LOC100273404, Actin-7 in Zea mays

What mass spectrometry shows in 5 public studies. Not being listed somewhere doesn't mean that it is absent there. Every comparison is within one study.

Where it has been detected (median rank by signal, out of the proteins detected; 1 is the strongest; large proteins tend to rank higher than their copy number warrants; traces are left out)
- root (Zea mays with Herbaspirillum seropedicae) [no. 67 of 1000 (1 study)]
- callus [no. 180 of 1400 (1 study)]
- embryo [no. 250 of 1700 (1 study)]
- root [no. 890 of 3700 (2 studies, 110 to 1700)]
- leaf [no. 1100 of 1700 (1 study)]

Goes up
- callus induced from mature embryo (one month) vs mature embryo, in callus induced in culture from mature zygotic embryos of maize Tuxpeño VS-535 vs mature zygotic embryos of maize Tuxpeño VS-535: 3.2× (n=3)

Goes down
- mature embryo vs immature embryo, in mature zygotic embryos of maize Tuxpeño VS-535 vs immature zygotic embryos of maize Tuxpeño VS-535: 1.7× (n=3)